MAB16.20 (Alpha/beta-Hydrolases superfamily protein) in Arabidopsis thaliana

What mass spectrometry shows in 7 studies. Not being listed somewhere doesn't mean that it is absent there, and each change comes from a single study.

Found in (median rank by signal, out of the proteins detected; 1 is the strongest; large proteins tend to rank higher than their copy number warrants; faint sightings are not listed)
seed; #860 of 7800 (1 study)
mature pollen; #770 of 3700 (1 study)
whole plant; #5100 of 10000 (1 study)

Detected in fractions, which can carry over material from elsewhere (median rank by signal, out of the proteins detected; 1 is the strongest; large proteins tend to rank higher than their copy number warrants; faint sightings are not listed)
cell suspension culture, soluble fraction; #1000 of 6000 (1 study)
seed, monosomes; #1300 of 6300 (1 study)

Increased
simultaneous copper and iron deficiency vs control, in rosette leaves of hydroponically grown Arabidopsis thaliana Col-0 plants: 1.6-fold (n=4)
26 h vs 6 h after imbibition, in seeds of Arabidopsis thaliana Col-0: 2.8-fold (n=3)

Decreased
Cvi-0 vs Col-0, imbibed seeds, monosomal fraction, in seeds of Arabidopsis thaliana accession Cvi-0 vs seeds of Arabidopsis thaliana accession Col-0: 7.6-fold (n=3)